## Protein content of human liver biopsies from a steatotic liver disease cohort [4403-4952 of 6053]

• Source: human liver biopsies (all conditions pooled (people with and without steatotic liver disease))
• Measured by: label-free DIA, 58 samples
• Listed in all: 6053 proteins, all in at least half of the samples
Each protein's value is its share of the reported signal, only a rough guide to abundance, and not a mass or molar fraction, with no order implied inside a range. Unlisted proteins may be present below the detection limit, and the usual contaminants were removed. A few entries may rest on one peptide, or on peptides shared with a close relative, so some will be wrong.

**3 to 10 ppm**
Gene	Accession
AAAS	Q9NRG9
ABCD4	O14678
ABHD12	Q8N2K0
ABITRAM	Q9NX38
ACBD4	Q8NC06
ADA2	Q9NZK5
ADD2	P35612
ADGRL2	O95490
ADNP	Q9H2P0
AFG1L	Q8WV93
AGFG1	P52594
AGO2	Q9UKV8
AHCYL2	Q96HN2
AIFM2	Q9BRQ8
AK6	Q9Y3D8
AKAP13	Q12802
ALAS1	P13196
ALG1	Q9BT22
ALS2	Q96Q42
AMFR	Q9UKV5
ANKHD1	Q8IWZ3
ANKMY2	Q8IV38
ANKRD28	O15084
ANO6	Q4KMQ2
APAF1	O14727
APOA5	Q6Q788
APP	P05067
ARHGAP35	Q9NRY4
ARHGEF40	Q8TER5
ARMC8	Q8IUR7
ARRB2	P32121
ASCC2	Q9H1I8
ATE1	O95260
ATRN	O75882
ATXN3	P54252
B3GAT3	O94766
B4GALT1	P15291
BCAS3	Q9H6U6
BCL7C	Q8WUZ0
BIRC6	Q9NR09
BLOC1S1	P78537
BORCS6	Q96GS4
BORCS7	Q96B45
BRI3BP	Q8WY22
BRK1	Q8WUW1
BUD31	P41223
C11orf52	Q96A22
C11orf68	Q9H3H3
C17orf75	Q9HAS0
C19orf53	Q9UNZ5
C7	P10643
CACNA2D1	P54289
CALML4	Q96GE6
CAMK1D	Q8IU85
CAMSAP3	Q9P1Y5
CASP10	Q92851
CCDC127	Q96BQ5
CCDC90B	Q9GZT6
CD38	P28907
CD58	P19256
CD82	P27701
CDC23	Q9UJX2
CDC37L1	Q7L3B6
CDC42EP1	Q00587
CDC42EP4	Q9H3Q1
CDHR5	Q9HBB8
CEBPB	P17676
CEMIP2	Q9UHN6
CEP350	Q5VT06
CETN2	P41208
CFDP1	Q9UEE9
CHD8	Q9HCK8
CHST13	Q8NET6
CHUK	O15111
CIAO2B	Q9Y3D0
CLEC1B	Q9P126
CLN6	Q9NWW5
CMA1	P23946
CMPK2	Q5EBM0
CMTR1	Q8N1G2
CNNM3	Q8NE01
CNOT1	A5YKK6
CNOT3	O75175
CNRIP1	Q96F85
COG6	Q9Y2V7
COL15A1	P39059
COMMD1	Q8N668
COMMD6	Q7Z4G1
COPS7B	Q9H9Q2
COQ10B	Q9H8M1
CPN1	P15169
CPSF2	Q9P2I0
CPSF3	Q9UKF6
CRADD	P78560
CSNK1D	P48730
CTR9	Q6PD62
CUTC	Q9NTM9
CUX1	Q13948
CWF19L1	Q69YN2
CYB561D2	O14569
CYP39A1	Q9NYL5
CYP7A1	P22680
DAP	P51397
DCTD	P32321
DCTN6	O00399
DDX41	Q9UJV9
DDX56	Q9NY93
DEPTOR	Q8TB45
DIP2B	Q9P265
DIS3	Q9Y2L1
DMAC1	Q96GE9
DMAP1	Q9NPF5
DNAJB12	Q9NXW2
DNAJB9	Q9UBS3
DNAJC12	Q9UKB3
DNAJC21	Q5F1R6
DNAJC5	Q9H3Z4
DOK2	O60496
DPH6	Q7L8W6
DRAP1	Q14919
DYNLT1	P63172
EBNA1BP2	Q99848
ECE1	P42892
EEPD1	Q7L9B9
EGFL7	Q9UHF1
EIF2D	P41214
EIPR1	Q53HC9
ELP5	Q8TE02
EMC3	Q9P0I2
EPB41L5	Q9HCM4
ERBIN	Q96RT1
ERRFI1	Q9UJM3
ESRRB	O95718
EXOC6B	Q9Y2D4
EXOSC2	Q13868
EXOSC4	Q9NPD3
EXOSC8	Q96B26
EXOSC9	Q06265
FADD	Q13158
FADS1	O60427
FAM120C	Q9NX05
FAM83H	Q6ZRV2
FAM91A1	Q658Y4
FAS	P25445
FASTKD5	Q7L8L6
FCHO2	Q0JRZ9
FCN2	Q15485
FEN1	P39748
FHIT	P49789
FIBP	O43427
FITM2	Q8N6M3
FNBP1	Q96RU3
FNTB	P49356
FOCAD	Q5VW36
FOLH1	Q04609
FRK	P42685
G6PC1	P35575
GABARAPL1	Q9H0R8
GBA1	P04062
GBP4	Q96PP9
GBP5	Q96PP8
GGA3	Q9NZ52
GGPS1	O95749
GHR	P10912
GIMAP5	Q96F15
GIMAP7	Q8NHV1
GIMAP8	Q8ND71
GLT8D1	Q68CQ7
GMPR	P36959
GNG2	P59768
GNL3	Q9BVP2
GOLGA3	Q08378
GOLGA5	Q8TBA6
GOLGA7	Q7Z5G4
GOLT1A	Q6ZVE7
GOPC	Q9HD26
GRWD1	Q9BQ67
GSK3A	P49840
GSK3B	P49841
GTPBP3	Q969Y2
GZMK	P49863
H2AX	P16104
HDAC2	Q92769
HDGFL3	Q9Y3E1
HEATR3	Q7Z4Q2
HEATR5B	Q9P2D3
HECTD3	Q5T447
HLA-DMB	P28068
HMGCR	P04035
HSPA13	P48723
HSPA14	Q0VDF9
HSPBP1	Q9NZL4
HYCC1	Q9BYI3
HYPK	Q9NX55
IFI35	P80217
IFIT5	Q13325
IFT25	Q9Y547
IGHD	P01880
IGKV1-39/IGKV1D-39	P01597
IGLC7	A0M8Q6
IGLV2-14	P01704
IGLV4-69	A0A075B6H9
IL6ST	P40189
IMP3	Q9NV31
IMPACT	Q9P2X3
INPP5D	Q92835
INTS3	Q68E01
IPMK	Q8NFU5
IRF3	Q14653
ITGB3	P05106
ITGB5	P18084
IWS1	Q96ST2
JMJD7	P0C870
KANK3	Q6NY19
KBTBD11	O94819
KDM1A	O60341
KDM2A	Q9Y2K7
KHDRBS3	O75525
KIF1B	O60333
KPNA4	O00629
KRR1	Q13601
LAGE3	Q14657
LAMB1	P07942
LAMTOR5	O43504
LARP1B	Q659C4
LARP7	Q4G0J3
LDLR	P01130
LGALS7	P47929
LGALSL	Q3ZCW2
LMBRD2	Q68DH5
LMF1	Q96S06
LRATD2	Q96KN1
LRMDA	Q9H2I8
LSG1	Q9H089
LTBP1	Q14766
LYRM7	Q5U5X0
MAGI1	Q96QZ7
MAN1A2	O60476
MAP3K20	Q9NYL2
MAP7D1	Q3KQU3
MAPKAPK2	P49137
MASP2	O00187
MCM3	P25205
MDP1	Q86V88
METTL26	Q96S19
MICAL3	Q7RTP6
MINDY1	Q8N5J2
MINDY3	Q9H8M7
MIOS	Q9NXC5
MKRN2	Q9H000
MLF2	Q15773
MMP9	P14780
MMRN2	Q9H8L6
MMS19	Q96T76
MOB4	Q9Y3A3
MRGPRF	Q96AM1
MRPL23	Q16540
MRPL28	Q13084
MRPL41	Q8IXM3
MRPL53	Q96EL3
MRPL55	Q7Z7F7
MRPS14	O60783
MRPS33	Q9Y291
MRPS35	P82673
MRRF	Q96E11
MSH6	P52701
MTPAP	Q9NVV4
MTSS2	Q765P7
MTX3	Q5HYI7
MYCBP2	O75592
MYO5B	Q9ULV0
MZB1	Q8WU39
N4BP2L1	Q5TBK1
NAA25	Q14CX7
NAT2	P11245
NBAS	A2RRP1
NDUFA3	O95167
NDUFAF6	Q330K2
NDUFV3	P56181
NEDD4	P46934
NELFB	Q8WX92
NEMF	O60524
NEXN	Q0ZGT2
NFYC	Q13952
NGLY1	Q96IV0
NHSL1	Q5SYE7
NMNAT3	Q96T66
NOP10	Q9NPE3
NOP14	P78316
NOP16	Q9Y3C1
NOS3	P29474
NR3C1	P04150
NRBP2	Q9NSY0
NRP1	O14786
NSA2	O95478
NSUN6	Q8TEA1
NT5C3B	Q969T7
NTAN1	Q96AB6
NUDCD1	Q96RS6
NUDCD3	Q8IVD9
NUDT14	O95848
NUP37	Q8NFH4
NUP88	Q99567
OAS3	Q9Y6K5
ORMDL3	Q8N138
P3H1	Q32P28
PAF1	Q8N7H5
PAK1IP1	Q9NWT1
PALS1	Q8N3R9
PANK4	Q9NVE7
PARD6B	Q9BYG5
PARL	Q9H300
PARN	O95453
PARP10	Q53GL7
PATL1	Q86TB9
PBRM1	Q86U86
PDCD11	Q14690
PDE3B	Q13370
PDSS2	Q86YH6
PECAM1	P16284
PES1	O00541
PEX1	O43933
PFDN4	Q9NQP4
PGM2L1	Q6PCE3
PHAF1	Q9BSU1
PIGK	Q92643
PIGU	Q9H490
PIP4K2B	P78356
PIP4P1	Q86T03
PKN2	Q16513
PKP1	Q13835
PKP4	Q99569
PLA2G15	Q8NCC3
PLCB3	Q01970
PLEKHA1	Q9HB21
PLEKHA6	Q9Y2H5
PLEKHF2	Q9H8W4
PLOD2	O00469
PLRG1	O43660
PNKP	Q96T60
PODXL	O00592
POGLUT1	Q8NBL1
POGLUT2	Q6UW63
POLR1C	O15160
POLR2G	P62487
POLR2H	P52434
POLR2I	P36954
POP1	Q99575
PPCDC	Q96CD2
PPIP5K2	O43314
PPME1	Q9Y570
PPP1R12C	Q9BZL4
PPP1R18	Q6NYC8
PPP1R2	P41236
PPP1R3B	Q86XI6
PPP1R8	Q12972
PPP1R9B	Q96SB3
PPP4R1	Q8TF05
PPP4R3A	Q6IN85
PPP6R1	Q9UPN7
PRKAG2	Q9UGJ0
PRNP	P04156
PROC	P04070
PROCR	Q9UNN8
PROSER2	Q86WR7
PROX1	Q92786
PRRC2A	P48634
PRUNE1	Q86TP1
PSEN1	P49768
PSMG2	Q969U7
PSMG3	Q9BT73
PTAR1	Q7Z6K3
PTPMT1	Q8WUK0
PTPRJ	Q12913
PXDN	Q92626
Q6ZSR9	Q6ZSR9
QPCTL	Q9NXS2
QTRT2	Q9H974
RAB23	Q9ULC3
RAB35	Q15286
RABEP1	Q15276
RABL6	Q3YEC7
RALBP1	Q15311
RANBP6	O60518
RASA2	Q15283
RBM22	Q9NW64
RBM5	P52756
RBX1	P62877
RCC1L	Q96I51
RCN2	Q14257
RCSD1	Q6JBY9
REEP3	Q6NUK4
REPS1	Q96D71
RHAG	Q02094
RHBDD1	Q8TEB9
RNASE6	Q93091
RNF123	Q5XPI4
RNMT	O43148
RPL7L1	Q6DKI1
RPP25L	Q8N5L8
RPTOR	Q8N122
RRP8	O43159
RXRA	P19793
S100A16	Q96FQ6
S100P	P25815
SBF1	O95248
SCAMP1	O15126
SCFD2	Q8WU76
SCRN3	Q0VDG4
SCYL2	Q6P3W7
SDCBP	O00560
SELENOI	Q9C0D9
SEPTIN4	O43236
SERINC1	Q9NRX5
SESN1	Q9Y6P5
SETD3	Q86TU7
SF3B5	Q9BWJ5
SF3B6	Q9Y3B4
SH3BGRL	O75368
SH3BP1	Q9Y3L3
SHOC2	Q9UQ13
SHROOM1	Q2M3G4
SIDT2	Q8NBJ9
SIGLEC1	Q9BZZ2
SIL1	Q9H173
SLC11A2	P49281
SLC16A7	O60669
SLC1A4	P43007
SLC23A1	Q9UHI7
SLC25A25	Q6KCM7
SLC27A1	Q6PCB7
SLC2A13	Q96QE2
SLC2A9	Q9NRM0
SLC35F6	Q8N357
SLC39A5	Q6ZMH5
SLC46A1	Q96NT5
SLC4A4	Q9Y6R1
SLC66A2	Q8N2U9
SLC7A2	P52569
SLC9B2	Q86UD5
SMAD1	Q15797
SMARCA5	O60264
SMARCD2	Q92925
SMARCE1	Q969G3
SMIM1	B2RUZ4
SMYD5	Q6GMV2
SNAPIN	O95295
SNX8	Q9Y5X2
SPAG7	O75391
SPARC	P09486
SPP2	Q13103
SPRYD7	Q5W111
SRCIN1	Q9C0H9
SRPK2	P78362
ST3GAL6	Q9Y274
STK10	O94804
STX10	O60499
STX5	Q13190
SUN2	Q9UH99
SUSD2	Q9UGT4
SWAP70	Q9UH65
SYAP1	Q96A49
SYNE3	Q6ZMZ3
TAOK3	Q9H2K8
TAPBPL	Q9BX59
TBC1D2B	Q9UPU7
TBC1D8	O95759
TBCD	Q9BTW9
TBK1	Q9UHD2
TBL1X	O60907
TBL3	Q12788
TCEAL4	Q96EI5
TCF25	Q9BQ70
TDRKH	Q9Y2W6
TFB1M	Q8WVM0
TFPI	P10646
TGFB1I1	O43294
THAP4	Q8WY91
THG1L	Q9NWX6
THOC1	Q96FV9
THOC6	Q86W42
THSD4	Q6ZMP0
THTPA	Q9BU02
TIGAR	Q9NQ88
TIMM17A	Q99595
TIMM8B	Q9Y5J9
TJP3	O95049
TLE1	Q04724
TMEM184C	Q9NVA4
TMEM223	A0PJW6
TMEM260	Q9NX78
TMEM63B	Q5T3F8
TMPRSS6	Q8IU80
TNPO2	O14787
TOMM34	Q15785
TP53I11	O14683
TPST2	O60704
TRIM14	Q14142
TRIM26	Q12899
TRIM4	Q9C037
TRIP4	Q15650
TRIP6	Q15654
TRNT1	Q96Q11
TSC22D4	Q9Y3Q8
TSPAN31	Q12999
TSPAN7	P41732
TTC7B	Q86TV6
TVP23B	Q9NYZ1
TXNDC11	Q6PKC3
TXNDC9	O14530
U2SURP	O15042
UBAP1	Q9NZ09
UBE2J1	Q9Y385
UBE2O	Q9C0C9
UCK1	Q9HA47
UNC93B1	Q9H1C4
UPF2	Q9HAU5
USP6NL	Q92738
USP9Y	O00507
UTP18	Q9Y5J1
VARS2	Q5ST30
VNN3	Q9NY84
VPS18	Q9P253
VPS28	Q9UK41
VPS33A	Q96AX1
VPS33B	Q9H267
VSIG4	Q9Y279
VSNL1	P62760
WARS2	Q9UGM6
WDR11	Q9BZH6
WDR24	Q96S15
WDR33	Q9C0J8
WDR37	Q9Y2I8
WDR48	Q8TAF3
WDR59	Q6PJI9
WDR75	Q8IWA0
WIPF1	O43516
WIPF2	Q8TF74
XAB2	Q9HCS7
XIAP	P98170
YIPF6	Q96EC8
YLPM1	P49750
YME1L1	Q96TA2
YTHDC1	Q96MU7
ZC3H11A	O75152
ZC3H7B	Q9UGR2
ZC3HC1	Q86WB0
ZFYVE21	Q9BQ24
ZMAT2	Q96NC0
ZNF22	P17026